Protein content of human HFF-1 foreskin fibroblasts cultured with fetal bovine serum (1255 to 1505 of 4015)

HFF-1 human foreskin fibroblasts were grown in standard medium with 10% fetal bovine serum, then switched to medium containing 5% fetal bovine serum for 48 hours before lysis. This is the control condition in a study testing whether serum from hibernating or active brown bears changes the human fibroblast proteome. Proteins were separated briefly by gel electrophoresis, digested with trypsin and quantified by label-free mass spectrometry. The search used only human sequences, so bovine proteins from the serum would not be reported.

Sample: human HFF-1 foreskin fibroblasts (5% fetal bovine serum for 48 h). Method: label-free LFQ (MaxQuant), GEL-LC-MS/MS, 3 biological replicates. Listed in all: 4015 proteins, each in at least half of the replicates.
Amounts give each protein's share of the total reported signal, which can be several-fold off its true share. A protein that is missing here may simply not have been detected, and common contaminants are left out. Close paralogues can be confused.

| rank | gene name | protein id | protein name | amount (ppm) | detected in |
| --- | --- | --- | --- | --- | --- |
| 1255 | SPART | Q8N0X7 | Spartin | 110 | 3/3 |
| 1256 | PYGL | P06737 | Glycogen phosphorylase, liver form | 110 | 3/3 |
| 1257 | CTSZ | Q9UBR2 | Cathepsin Z | 110 | 3/3 |
| 1258 | CBX1 | P83916 | Chromobox protein homolog 1 | 110 | 3/3 |
| 1259 | GNS | P15586 | N-acetylglucosamine-6-sulfatase | 110 | 3/3 |
| 1260 | PMVK | Q15126 | Phosphomevalonate kinase | 110 | 3/3 |
| 1261 | FABP3 | P05413 | Fatty acid-binding protein, heart | 110 | 2/3 |
| 1262 | FAHD1 | Q6P587 | Oxaloacetate tautomerase FAHD1, mitochondrial | 110 | 3/3 |
| 1263 | NUP93 | Q8N1F7 | Nuclear pore complex protein Nup93 | 110 | 3/3 |
| 1264 | TMEM11 | P17152 | Transmembrane protein 11, mitochondrial | 110 | 3/3 |
| 1265 | GPX3 | P22352 | Glutathione peroxidase 3 | 110 | 3/3 |
| 1266 | LONP1 | P36776 | Lon protease homolog, mitochondrial | 110 | 3/3 |
| 1267 | AP3M1 | Q9Y2T2 | AP-3 complex subunit mu-1 | 110 | 3/3 |
| 1268 | NDUFB5 | O43674 | NADH dehydrogenase [ubiquinone] 1 beta subcomplex subunit 5, mitochondrial | 110 | 2/3 |
| 1269 | PIN1 | Q13526 | Peptidyl-prolyl cis-trans isomerase NIMA-interacting 1 | 110 | 2/3 |
| 1270 | VTA1 | Q9NP79 | Vacuolar protein sorting-associated protein VTA1 homolog | 110 | 3/3 |
| 1271 | TSPAN14 | Q8NG11 | Tetraspanin-14 | 110 | 3/3 |
| 1272 | PON2 | Q15165 | Serum paraoxonase/arylesterase 2 | 110 | 3/3 |
| 1273 | MCM3 | P25205 | DNA replication licensing factor MCM3 | 110 | 3/3 |
| 1274 | BCAT1 | P54687 | Branched-chain-amino-acid aminotransferase, cytosolic | 110 | 3/3 |
| 1275 | ELOVL1 | Q9BW60 | Very long chain fatty acid elongase 1 | 110 | 3/3 |
| 1276 | NES | P48681 | Nestin | 110 | 3/3 |
| 1277 | FLII | Q13045 | Protein flightless-1 homolog | 110 | 3/3 |
| 1278 | PSMD9 | O00233 | 26S proteasome non-ATPase regulatory subunit 9 | 110 | 3/3 |
| 1279 | COMMD8 | Q9NX08 | COMM domain-containing protein 8 | 110 | 3/3 |
| 1280 | PURA | Q00577 | Transcriptional activator protein Pur-alpha | 110 | 3/3 |
| 1281 | RBM14 | Q96PK6 | RNA-binding protein 14 | 110 | 3/3 |
| 1282 | TTC9C | Q8N5M4 | Tetratricopeptide repeat protein 9C | 110 | 3/3 |
| 1283 | FARSB | Q9NSD9 | Phenylalanine--tRNA ligase beta subunit | 110 | 3/3 |
| 1284 | PSMD5 | Q16401 | 26S proteasome non-ATPase regulatory subunit 5 | 110 | 3/3 |
| 1285 | COPS8 | Q99627 | COP9 signalosome complex subunit 8 | 110 | 3/3 |
| 1286 | LRRFIP1 | Q32MZ4 | Leucine-rich repeat flightless-interacting protein 1 | 110 | 3/3 |
| 1287 | NNT | Q13423 | NAD(P) transhydrogenase, mitochondrial | 110 | 3/3 |
| 1288 | TBCA | O75347 | Tubulin-specific chaperone A | 110 | 2/3 |
| 1289 | NF2 | P35240 | Merlin | 110 | 2/3 |
| 1290 | IDH3A | P50213 | Isocitrate dehydrogenase [NAD] subunit alpha, mitochondrial | 110 | 3/3 |
| 1291 | AKR1D1 | P51857 | Aldo-keto reductase family 1 member D1 | 110 | 3/3 |
| 1292 | TECR | Q9NZ01 | Very-long-chain enoyl-CoA reductase | 110 | 3/3 |
| 1293 | UBE4A | Q14139 | Ubiquitin conjugation factor E4 A | 110 | 3/3 |
| 1294 | SF3A3 | Q12874 | Splicing factor 3A subunit 3 | 110 | 3/3 |
| 1295 | ATXN2L | Q8WWM7 | Ataxin-2-like protein | 110 | 3/3 |
| 1296 | EIF4B | P23588 | Eukaryotic translation initiation factor 4B | 110 | 3/3 |
| 1297 | CYFIP1 | Q7L576 | Cytoplasmic FMR1-interacting protein 1 | 110 | 3/3 |
| 1298 | NMT1 | P30419 | Glycylpeptide N-tetradecanoyltransferase 1 | 110 | 3/3 |
| 1299 | CRTAP | O75718 | Cartilage-associated protein | 110 | 3/3 |
| 1300 | CDIPT | O14735 | CDP-diacylglycerol--inositol 3-phosphatidyltransferase | 110 | 3/3 |
| 1301 | SSRP1 | Q08945 | FACT complex subunit SSRP1 | 110 | 3/3 |
| 1302 | BRIX1 | Q8TDN6 | Ribosome biogenesis protein BRX1 homolog | 110 | 3/3 |
| 1303 | ADD1 | P35611 | Alpha-adducin | 110 | 3/3 |
| 1304 | LARP1 | Q6PKG0 | La-related protein 1 | 110 | 3/3 |
| 1305 | SMC1A | Q14683 | Structural maintenance of chromosomes protein 1A | 110 | 3/3 |
| 1306 | RO60 | P10155 | RNA-binding protein RO60 | 110 | 3/3 |
| 1307 | GFUS | Q13630 | GDP-L-fucose synthase | 110 | 3/3 |
| 1308 | RPE/RPEL1 | Q96AT9 | Ribulose-phosphate 3-epimerase | 110 | 3/3 |
| 1309 | SDHA | P31040 | Succinate dehydrogenase [ubiquinone] flavoprotein subunit, mitochondrial | 110 | 3/3 |
| 1310 | ANLN | Q9NQW6 | Anillin | 110 | 3/3 |
| 1311 | DCTN2 | Q13561 | Dynactin subunit 2 | 110 | 3/3 |
| 1312 | LMNB1 | P20700 | Lamin-B1 | 110 | 3/3 |
| 1313 | AP1M1 | Q9BXS5 | AP-1 complex subunit mu-1 | 110 | 3/3 |
| 1314 | DHCR7 | Q9UBM7 | 7-dehydrocholesterol reductase | 110 | 3/3 |
| 1315 | C4A/C4B | P0C0L4 | Complement C4-A | 110 | 3/3 |
| 1316 | NIP7 | Q9Y221 | 60S ribosome subunit biogenesis protein NIP7 homolog | 110 | 3/3 |
| 1317 | ATP2C1 | P98194 | Calcium-transporting ATPase type 2C member 1 | 110 | 3/3 |
| 1318 | MRPL21 | Q7Z2W9 | Large ribosomal subunit protein bL21m | 110 | 3/3 |
| 1319 | NDUFS8 | O00217 | NADH dehydrogenase [ubiquinone] iron-sulfur protein 8, mitochondrial | 110 | 3/3 |
| 1320 | COX5A | P20674 | Cytochrome c oxidase subunit 5A, mitochondrial | 110 | 2/3 |
| 1321 | NDUFS1 | P28331 | NADH-ubiquinone oxidoreductase 75 kDa subunit, mitochondrial | 110 | 3/3 |
| 1322 | PLOD2 | O00469 | Procollagen-lysine,2-oxoglutarate 5-dioxygenase 2 | 110 | 3/3 |
| 1323 | NDUFB6 | O95139 | NADH dehydrogenase [ubiquinone] 1 beta subcomplex subunit 6 | 110 | 3/3 |
| 1324 | FLNB | O75369 | Filamin-B | 110 | 3/3 |
| 1325 | UBA6 | A0AVT1 | Ubiquitin-like modifier-activating enzyme 6 | 110 | 3/3 |
| 1326 | AP3D1 | O14617 | AP-3 complex subunit delta-1 | 110 | 3/3 |
| 1327 | SHCBP1 | Q8NEM2 | SHC SH2 domain-binding protein 1 | 110 | 3/3 |
| 1328 | CNRIP1 | Q96F85 | CB1 cannabinoid receptor-interacting protein 1 | 110 | 3/3 |
| 1329 | NDUFS7 | O75251 | NADH dehydrogenase [ubiquinone] iron-sulfur protein 7, mitochondrial | 110 | 3/3 |
| 1330 | DYNC1LI1 | Q9Y6G9 | Cytoplasmic dynein 1 light intermediate chain 1 | 110 | 3/3 |
| 1331 | DAZAP1 | Q96EP5 | DAZ-associated protein 1 | 110 | 3/3 |
| 1332 | KPNA3 | O00505 | Importin subunit alpha-4 | 110 | 3/3 |
| 1333 | UBFD1 | O14562 | Ubiquitin domain-containing protein UBFD1 | 110 | 3/3 |
| 1334 | CUL3 | Q13618 | Cullin-3 | 110 | 3/3 |
| 1335 | MCM4 | P33991 | DNA replication licensing factor MCM4 | 110 | 3/3 |
| 1336 | SMC4 | Q9NTJ3 | Structural maintenance of chromosomes protein 4 | 110 | 3/3 |
| 1337 | CUL1 | Q13616 | Cullin-1 | 100 | 3/3 |
| 1338 | SNRPB2 | P08579 | U2 small nuclear ribonucleoprotein B'' | 100 | 3/3 |
| 1339 | IARS2 | Q9NSE4 | Isoleucine--tRNA ligase, mitochondrial | 100 | 3/3 |
| 1340 | FDXR | P22570 | NADPH:adrenodoxin oxidoreductase, mitochondrial | 100 | 3/3 |
| 1341 | FAH | P16930 | Fumarylacetoacetase | 100 | 3/3 |
| 1342 | FIS1 | Q9Y3D6 | Mitochondrial fission 1 protein | 100 | 2/3 |
| 1343 | ISOC2 | Q96AB3 | Isochorismatase domain-containing protein 2 | 100 | 3/3 |
| 1344 | MRC2 | Q9UBG0 | C-type mannose receptor 2 | 100 | 3/3 |
| 1345 | RAB9A | P51151 | Ras-related protein Rab-9A | 100 | 3/3 |
| 1346 | GMPS | P49915 | GMP synthase [glutamine-hydrolyzing] | 100 | 3/3 |
| 1347 | SUPT5H | O00267 | Transcription elongation factor SPT5 | 100 | 3/3 |
| 1348 | CNP | P09543 | 2',3'-cyclic-nucleotide 3'-phosphodiesterase | 100 | 3/3 |
| 1349 | HABP2 | Q14520 | Factor VII-activating protease | 100 | 3/3 |
| 1350 | SYNGR2 | O43760 | Synaptogyrin-2 | 100 | 3/3 |
| 1351 | BROX | Q5VW32 | BRO1 domain-containing protein BROX | 100 | 3/3 |
| 1352 | CZIB | Q9NWV4 | CXXC motif containing zinc binding protein | 100 | 3/3 |
| 1353 | FLOT1 | O75955 | Flotillin-1 | 100 | 3/3 |
| 1354 | RRAGA/RRAGB | Q7L523 | Ras-related GTP-binding protein A | 100 | 3/3 |
| 1355 | IPO9 | Q96P70 | Importin-9 | 100 | 3/3 |
| 1356 | BDH2 | Q9BUT1 | Dehydrogenase/reductase SDR family member 6 | 100 | 3/3 |
| 1357 | DNM2 | P50570 | Dynamin-2 | 100 | 3/3 |
| 1358 | DYNLT1 | P63172 | Dynein light chain Tctex-type 1 | 100 | 2/3 |
| 1359 | MCM5 | P33992 | DNA replication licensing factor MCM5 | 100 | 3/3 |
| 1360 | ADAMTS13 | Q76LX8 | A disintegrin and metalloproteinase with thrombospondin motifs 13 | 100 | 3/3 |
| 1361 | CD276 | Q5ZPR3 | CD276 antigen | 100 | 3/3 |
| 1362 | NDUFA5 | Q16718 | NADH dehydrogenase [ubiquinone] 1 alpha subcomplex subunit 5 | 100 | 2/3 |
| 1363 | CYRIB | Q9NUQ9 | CYFIP-related Rac1 interactor B | 100 | 3/3 |
| 1364 | MRPS7 | Q9Y2R9 | Small ribosomal subunit protein uS7m | 100 | 3/3 |
| 1365 | IMPA1 | P29218 | Inositol monophosphatase 1 | 100 | 3/3 |
| 1366 | EIF2S2 | P20042 | Eukaryotic translation initiation factor 2 subunit 2 | 100 | 3/3 |
| 1367 | RTCA | O00442 | RNA 3'-terminal phosphate cyclase | 100 | 3/3 |
| 1368 | UNC45A | Q9H3U1 | Protein unc-45 homolog A | 100 | 3/3 |
| 1369 | MAP2K2 | P36507 | Dual specificity mitogen-activated protein kinase kinase 2 | 100 | 3/3 |
| 1370 | PRPF19 | Q9UMS4 | Pre-mRNA-processing factor 19 | 100 | 3/3 |
| 1371 | TRAPPC3 | O43617 | Trafficking protein particle complex subunit 3 | 100 | 3/3 |
| 1372 | HMGN1 | P05114 | Non-histone chromosomal protein HMG-14 | 100 | 3/3 |
| 1373 | EIF3J | O75822 | Eukaryotic translation initiation factor 3 subunit J | 100 | 3/3 |
| 1374 | ANKFY1 | Q9P2R3 | Rabankyrin-5 | 100 | 3/3 |
| 1375 | LRRC47 | Q8N1G4 | Leucine-rich repeat-containing protein 47 | 100 | 3/3 |
| 1376 | ADSL | P30566 | Adenylosuccinate lyase | 100 | 3/3 |
| 1377 | DNAJC8 | O75937 | DnaJ homolog subfamily C member 8 | 100 | 3/3 |
| 1378 | NRDC | O43847 | Nardilysin | 100 | 3/3 |
| 1379 | ABCE1 | P61221 | ATP-binding cassette sub-family E member 1 | 100 | 3/3 |
| 1380 | ANP32E | Q9BTT0 | Acidic leucine-rich nuclear phosphoprotein 32 family member E | 100 | 3/3 |
| 1381 | ERLIN1 | O75477 | Erlin-1 | 100 | 3/3 |
| 1382 | EIF4G1 | Q04637 | Eukaryotic translation initiation factor 4 gamma 1 | 100 | 3/3 |
| 1383 | SPRYD7 | Q5W111 | SPRY domain-containing protein 7 | 100 | 3/3 |
| 1384 | KPNA1 | P52294 | Importin subunit alpha-5 | 100 | 3/3 |
| 1385 | PPP2R2A | P63151 | Serine/threonine-protein phosphatase 2A 55 kDa regulatory subunit B alpha isoform | 100 | 3/3 |
| 1386 | PRIM2 | P49643 | DNA primase large subunit | 100 | 3/3 |
| 1387 | ABCF1 | Q8NE71 | ATP-binding cassette sub-family F member 1 | 100 | 3/3 |
| 1388 | MRPS23 | Q9Y3D9 | Small ribosomal subunit protein mS23 | 100 | 3/3 |
| 1389 | ACADVL | P49748 | Very long-chain specific acyl-CoA dehydrogenase, mitochondrial | 100 | 3/3 |
| 1390 | RNPEP | Q9H4A4 | Aminopeptidase B | 99 | 3/3 |
| 1391 | PLOD3 | O60568 | Multifunctional procollagen lysine hydroxylase and glycosyltransferase LH3 | 99 | 3/3 |
| 1392 | PDCD11 | Q14690 | Protein RRP5 homolog | 99 | 3/3 |
| 1393 | CASP3 | P42574 | Caspase-3 | 99 | 3/3 |
| 1394 | NSF | P46459 | Vesicle-fusing ATPase | 99 | 3/3 |
| 1395 | ILVBL | A1L0T0 | 2-hydroxyacyl-CoA lyase 2 | 99 | 3/3 |
| 1396 | TRAM1 | Q15629 | Translocating chain-associated membrane protein 1 | 99 | 3/3 |
| 1397 | BOLA2 | Q9H3K6 | BolA-like protein 2 | 98 | 2/3 |
| 1398 | TRIP6 | Q15654 | Thyroid receptor-interacting protein 6 | 98 | 3/3 |
| 1399 | ME1 | P48163 | NADP-dependent malic enzyme | 98 | 3/3 |
| 1400 | PTP4A2 | Q12974 | Protein tyrosine phosphatase type IVA 2 | 98 | 3/3 |
| 1401 | FARSA | Q9Y285 | Phenylalanine--tRNA ligase alpha subunit | 98 | 3/3 |
| 1402 | TMED4 | Q7Z7H5 | Transmembrane emp24 domain-containing protein 4 | 98 | 3/3 |
| 1403 | RAB3GAP2 | Q9H2M9 | Rab3 GTPase-activating protein non-catalytic subunit | 98 | 3/3 |
| 1404 | SDF2 | Q99470 | Stromal cell-derived factor 2 | 98 | 3/3 |
| 1405 | GNA11 | P29992 | Guanine nucleotide-binding protein subunit alpha-11 | 98 | 3/3 |
| 1406 | AMPD2 | Q01433 | AMP deaminase 2 | 98 | 3/3 |
| 1407 | NUDCD1 | Q96RS6 | NudC domain-containing protein 1 | 98 | 3/3 |
| 1408 | THRAP3 | Q9Y2W1 | Thyroid hormone receptor-associated protein 3 | 97 | 3/3 |
| 1409 | RPS27 | P42677 | Small ribosomal subunit protein eS27 | 97 | 2/3 |
| 1410 | SCAMP3 | O14828 | Secretory carrier-associated membrane protein 3 | 97 | 3/3 |
| 1411 | RALB | P11234 | Ras-related protein Ral-B | 97 | 3/3 |
| 1412 | STT3A | P46977 | Dolichyl-diphosphooligosaccharide--protein glycosyltransferase subunit STT3A | 97 | 3/3 |
| 1413 | PSMG2 | Q969U7 | Proteasome assembly chaperone 2 | 97 | 3/3 |
| 1414 | HDGFL2 | Q7Z4V5 | Hepatoma-derived growth factor-related protein 2 | 97 | 3/3 |
| 1415 | CAB39 | Q9Y376 | Calcium-binding protein 39 | 97 | 3/3 |
| 1416 | SUPT16H | Q9Y5B9 | FACT complex subunit SPT16 | 96 | 3/3 |
| 1417 | ACAA1 | P09110 | 3-ketoacyl-CoA thiolase, peroxisomal | 96 | 3/3 |
| 1418 | MOV10 | Q9HCE1 | Helicase MOV-10 | 96 | 3/3 |
| 1419 | CERS2 | Q96G23 | Ceramide synthase 2 | 96 | 3/3 |
| 1420 | BPNT1 | O95861 | 3'(2'),5'-bisphosphate nucleotidase 1 | 96 | 3/3 |
| 1421 | ATP6V1D | Q9Y5K8 | V-type proton ATPase subunit D | 96 | 3/3 |
| 1422 | DYNC1LI2 | O43237 | Cytoplasmic dynein 1 light intermediate chain 2 | 96 | 3/3 |
| 1423 | ACSL3 | O95573 | Fatty acid CoA ligase Acsl3 | 96 | 3/3 |
| 1424 | PMM2 | O15305 | Phosphomannomutase 2 | 96 | 3/3 |
| 1425 | SLC1A5 | Q15758 | Neutral amino acid transporter B(0) | 96 | 3/3 |
| 1426 | AP2A2 | O94973 | AP-2 complex subunit alpha-2 | 96 | 3/3 |
| 1427 | IGFBP7 | Q16270 | Insulin-like growth factor-binding protein 7 | 96 | 3/3 |
| 1428 | GMPPB | Q9Y5P6 | Mannose-1-phosphate guanylyltransferase catalytic subunit beta | 95 | 3/3 |
| 1429 | DEK | P35659 | Protein DEK | 95 | 3/3 |
| 1430 | SLIRP | Q9GZT3 | SRA stem-loop-interacting RNA-binding protein, mitochondrial | 95 | 2/3 |
| 1431 | NDUFA9 | Q16795 | NADH dehydrogenase [ubiquinone] 1 alpha subcomplex subunit 9, mitochondrial | 95 | 3/3 |
| 1432 | PRKDC | P78527 | DNA-dependent protein kinase catalytic subunit | 95 | 3/3 |
| 1433 | MFGE8 | Q08431 | Lactadherin | 95 | 3/3 |
| 1434 | NEDD8 | Q15843 | Ubiquitin-like protein NEDD8 | 95 | 3/3 |
| 1435 | PPP6C | O00743 | Serine/threonine-protein phosphatase 6 catalytic subunit | 95 | 3/3 |
| 1436 | NECAP2 | Q9NVZ3 | Adaptin ear-binding coat-associated protein 2 | 95 | 3/3 |
| 1437 | PDCL3 | Q9H2J4 | Phosducin-like protein 3 | 95 | 3/3 |
| 1438 | M6PR | P20645 | Cation-dependent mannose-6-phosphate receptor | 95 | 3/3 |
| 1439 | MMGT1 | Q8N4V1 | ER membrane protein complex subunit 5 | 94 | 2/3 |
| 1440 | RECQL | P46063 | ATP-dependent DNA helicase Q1 | 94 | 3/3 |
| 1441 | PDLIM4 | P50479 | PDZ and LIM domain protein 4 | 94 | 3/3 |
| 1442 | OSBPL1A | Q9BXW6 | Oxysterol-binding protein-related protein 1 | 94 | 3/3 |
| 1443 | PDHA1 | P08559 | Pyruvate dehydrogenase E1 component subunit alpha, somatic form, mitochondrial | 94 | 3/3 |
| 1444 | EMP3 | P54852 | Epithelial membrane protein 3 | 94 | 3/3 |
| 1445 | DBNL | Q9UJU6 | Drebrin-like protein | 94 | 3/3 |
| 1446 | COPS2 | P61201 | COP9 signalosome complex subunit 2 | 94 | 3/3 |
| 1447 | GOSR2 | O14653 | Golgi SNAP receptor complex member 2 | 94 | 3/3 |
| 1448 | HLA-C | P10321 | HLA class I histocompatibility antigen, C alpha chain | 94 | 3/3 |
| 1449 | GNAS | Q5JWF2 | Guanine nucleotide-binding protein G(s) subunit alpha isoforms XLas | 94 | 3/3 |
| 1450 | ITGAV | P06756 | Integrin alpha-V | 94 | 3/3 |
| 1451 | LETM1 | O95202 | Mitochondrial proton/calcium exchanger protein | 94 | 3/3 |
| 1452 | RMDN1 | Q96DB5 | Regulator of microtubule dynamics protein 1 | 94 | 3/3 |
| 1453 | SNX6 | Q9UNH7 | Sorting nexin-6 | 94 | 3/3 |
| 1454 | BZW2 | Q9Y6E2 | eIF5-mimic protein 1 | 94 | 3/3 |
| 1455 | DRAP1 | Q14919 | Dr1-associated corepressor | 94 | 3/3 |
| 1456 | DDX39A | O00148 | ATP-dependent RNA helicase DDX39A | 93 | 3/3 |
| 1457 | HSPA2 | P54652 | Heat shock-related 70 kDa protein 2 | 93 | 3/3 |
| 1458 | CLTB | P09497 | Clathrin light chain B | 93 | 3/3 |
| 1459 | GIPC1 | O14908 | PDZ domain-containing protein GIPC1 | 93 | 3/3 |
| 1460 | OXSR1 | O95747 | Serine/threonine-protein kinase OSR1 | 92 | 3/3 |
| 1461 | PYCARD | Q9ULZ3 | Apoptosis-associated speck-like protein containing a CARD | 92 | 3/3 |
| 1462 | NAXE | Q8NCW5 | NAD(P)H-hydrate epimerase | 92 | 3/3 |
| 1463 | LRP1 | Q07954 | Prolow-density lipoprotein receptor-related protein 1 | 92 | 3/3 |
| 1464 | EIF2B1 | Q14232 | Translation initiation factor eIF2B subunit alpha | 92 | 3/3 |
| 1465 | ARHGEF18 | Q6ZSZ5 | Rho guanine nucleotide exchange factor 18 | 92 | 3/3 |
| 1466 | TOLLIP | Q9H0E2 | Toll-interacting protein | 92 | 3/3 |
| 1467 | NIBAN1 | Q9BZQ8 | Protein Niban 1 | 91 | 3/3 |
| 1468 | JAGN1 | Q8N5M9 | Protein jagunal homolog 1 | 91 | 3/3 |
| 1469 | MEAK7 | Q6P9B6 | MTOR-associated protein MEAK7 | 91 | 3/3 |
| 1470 | DPYSL3 | Q14195 | Dihydropyrimidinase-related protein 3 | 91 | 3/3 |
| 1471 | TMEM97 | Q5BJF2 | Sigma intracellular receptor 2 | 91 | 3/3 |
| 1472 | ASS1 | P00966 | Argininosuccinate synthase | 91 | 3/3 |
| 1473 | ZMPSTE24 | O75844 | CAAX prenyl protease 1 homolog | 91 | 3/3 |
| 1474 | NXN | Q6DKJ4 | Nucleoredoxin | 91 | 3/3 |
| 1475 | F3 | P13726 | Tissue factor | 91 | 3/3 |
| 1476 | RBPMS | Q93062 | RNA-binding protein with multiple splicing | 91 | 3/3 |
| 1477 | FABP5 | Q01469 | Fatty acid-binding protein 5 | 90 | 2/3 |
| 1478 | NTMT1 | Q9BV86 | N-terminal Xaa-Pro-Lys N-methyltransferase 1 | 90 | 3/3 |
| 1479 | NCLN | Q969V3 | BOS complex subunit NCLN | 90 | 3/3 |
| 1480 | SH3GLB1 | Q9Y371 | Endophilin-B1 | 90 | 3/3 |
| 1481 | UCK2 | Q9BZX2 | Uridine-cytidine kinase 2 | 90 | 3/3 |
| 1482 | ECE1 | P42892 | Endothelin-converting enzyme 1 | 90 | 3/3 |
| 1483 | MOGS | Q13724 | Mannosyl-oligosaccharide glucosidase | 90 | 3/3 |
| 1484 | TIPRL | O75663 | TIP41-like protein | 90 | 3/3 |
| 1485 | ROCK2 | O75116 | Rho-associated protein kinase 2 | 90 | 3/3 |
| 1486 | FAM120A | Q9NZB2 | Constitutive coactivator of PPAR-gamma-like protein 1 | 90 | 3/3 |
| 1487 | DHCR24 | Q15392 | Delta(24)-sterol reductase | 89 | 3/3 |
| 1488 | FAM3C | Q92520 | Protein FAM3C | 89 | 3/3 |
| 1489 | MBOAT7 | Q96N66 | Membrane-bound acylglycerophosphatidylinositol O-acyltransferase MBOAT7 | 89 | 3/3 |
| 1490 | HSD17B4 | P51659 | Peroxisomal multifunctional enzyme type 2 | 89 | 3/3 |
| 1491 | RRM2 | P31350 | Ribonucleoside-diphosphate reductase subunit M2 | 89 | 3/3 |
| 1492 | DRG1 | Q9Y295 | Developmentally-regulated GTP-binding protein 1 | 89 | 3/3 |
| 1493 | CHP1 | Q99653 | Calcineurin B homologous protein 1 | 89 | 3/3 |
| 1494 | PAPSS1 | O43252 | Bifunctional 3'-phosphoadenosine 5'-phosphosulfate synthase 1 | 89 | 3/3 |
| 1495 | API5 | Q9BZZ5 | Apoptosis inhibitor 5 | 89 | 3/3 |
| 1496 | RPL36AL | Q969Q0 | Ribosomal protein eL42-like | 89 | 2/3 |
| 1497 | FBLIM1 | Q8WUP2 | Filamin-binding LIM protein 1 | 89 | 3/3 |
| 1498 | RFTN1 | Q14699 | Raftlin | 89 | 3/3 |
| 1499 | DENR | O43583 | Density-regulated protein | 88 | 3/3 |
| 1500 | SDHC | Q99643 | Succinate dehydrogenase cytochrome b560 subunit, mitochondrial | 88 | 2/3 |
| 1501 | NEXN | Q0ZGT2 | Nexilin | 88 | 3/3 |
| 1502 | HMOX2 | P30519 | Heme oxygenase 2 | 88 | 3/3 |
| 1503 | EIF5 | P55010 | Eukaryotic translation initiation factor 5 | 88 | 3/3 |
| 1504 | SDF2L1 | Q9HCN8 | Stromal cell-derived factor 2-like protein 1 | 88 | 3/3 |
| 1505 | PHF5A | Q7RTV0 | PHD finger-like domain-containing protein 5A | 88 | 2/3 |